## NAS4 Probable nicotianamine synthase 4 in Arabidopsis thaliana

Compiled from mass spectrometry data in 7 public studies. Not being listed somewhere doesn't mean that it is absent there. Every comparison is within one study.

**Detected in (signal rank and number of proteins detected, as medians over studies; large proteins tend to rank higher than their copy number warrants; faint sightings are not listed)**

whole plant	rank 3100 of 10000 (1 study)
leaf	rank 2100 of 3800 (2 studies, 1900 to 2400)
seedling	rank 4000 of 5800 (1 study)

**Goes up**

seedlings of Arabidopsis thaliana Col-0 | 150 mM NaCl for 2 days vs untreated, in Col-0 | quantified only in Col-0 salt (n=3)

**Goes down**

leaves of 28-day-old Arabidopsis thaliana plants | pNHP1 line vs wild type | 2.1-fold (n=3)
leaves of 28-day-old Arabidopsis thaliana plants | pNHP2 line vs wild type | 2.1-fold (n=3)
Arabidopsis thaliana Col-0 plants | carbon starvation vs control with carbon | quantified only in control (n=4)
Arabidopsis thaliana plants | carbon starvation vs control with carbon, in atg5 knockout | 5-fold (n=4)
Arabidopsis thaliana plants | carbon starvation vs control with carbon, in atg7 knockout | 5.9-fold (n=4)
Arabidopsis thaliana plants | carbon starvation vs control with carbon, in atg8 nine-gene mutant | 4.5-fold (n=4)